## Cell adhesion molecule 3 (CADM3), Canis lupus

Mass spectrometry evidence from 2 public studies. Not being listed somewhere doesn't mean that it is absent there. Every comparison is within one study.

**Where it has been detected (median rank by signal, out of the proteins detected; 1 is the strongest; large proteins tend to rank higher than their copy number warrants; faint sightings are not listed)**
cerebrospinal fluid [#200 of 1000 (1 study)]
endothelial colony-forming cells [#1000 of 7200 (1 study)]

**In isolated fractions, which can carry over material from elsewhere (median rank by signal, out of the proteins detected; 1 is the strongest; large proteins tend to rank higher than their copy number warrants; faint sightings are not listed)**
cerebrospinal fluid, depleted of abundant proteins [#170 of 1100 (1 study)]

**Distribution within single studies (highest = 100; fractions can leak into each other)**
fractions of cerebrospinal fluid: depleted of abundant proteins 100, whole 64, extracellular vesicles 8, SEC fraction 5 6, down to SEC fraction 4 4

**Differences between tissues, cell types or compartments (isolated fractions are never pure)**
SEC fraction 3 (EV-enriched) vs intact CSF [pooled cerebrospinal fluid from dogs]: 7.4x lower (n=3)